**Ig-like domain-containing protein (SLA-2), Sus scrofa**

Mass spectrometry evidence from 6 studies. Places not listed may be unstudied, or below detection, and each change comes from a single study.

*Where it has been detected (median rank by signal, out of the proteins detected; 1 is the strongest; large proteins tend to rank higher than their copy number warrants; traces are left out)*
- stomach fundus [rank 74 of 2400 (1 study)]
- proximal colon [rank 130 of 3500 (1 study)]
- jejunum [rank 140 of 3500 (1 study)]
- distal colon [rank 190 of 3200 (1 study)]
- ileum [rank 240 of 3300 (1 study)]
- cecum [rank 260 of 3500 (1 study)]
- duodenum [rank 260 of 3500 (1 study)]
- stomach pylorus [rank 240 of 3000 (1 study)]
- airway leukocytes [rank 800 of 2400 (1 study)]
- lung lower lobe [rank 970 of 3200 (1 study)]
- lung upper lobe [rank 950 of 2900 (1 study)]
- lung [rank 890 of 2400 (1 study)]
- artery [rank 910 of 2100 (1 study)]
- pituitary gland [rank 2100 of 6400 (1 study)]

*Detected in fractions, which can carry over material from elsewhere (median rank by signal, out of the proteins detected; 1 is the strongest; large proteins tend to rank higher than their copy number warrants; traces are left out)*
- gastric parietal cells, stimulation-associated vesicles [rank 78 of 2400 (1 study)]
- gastric parietal cells, tubulovesicles [rank 86 of 2400 (1 study)]